**PF3D7_1362000, Cytochrome c oxidase subunit ApiCOX24, putative in Plasmodium falciparum [A0A5K1K922]**

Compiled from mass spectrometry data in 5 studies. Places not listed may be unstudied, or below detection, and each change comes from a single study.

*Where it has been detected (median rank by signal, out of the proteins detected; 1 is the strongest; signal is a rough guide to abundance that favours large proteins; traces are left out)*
  stage V gametocytes: rank 600 of 2300 (1 study)
  cultured cells (Plasmodium falciparum with Homo sapiens): rank 670 of 2500 (1 study)
  gametocytes: rank 1500 of 4300 (1 study)
  cultured cells: rank 1500 of 3800 (2 studies, 840 to 2200)

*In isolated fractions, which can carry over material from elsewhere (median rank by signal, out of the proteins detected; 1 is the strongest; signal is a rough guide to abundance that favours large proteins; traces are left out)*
  gametocytes, 35-45% sucrose fraction: rank 230 of 1700 (1 study)
  gametocytes, 45-60% sucrose fraction: rank 280 of 1700 (1 study)

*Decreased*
  GD1 knockout vs wild type, day 5 — Plasmodium falciparum gametocytes in cultured human red blood cells — 2.1-fold (n=5)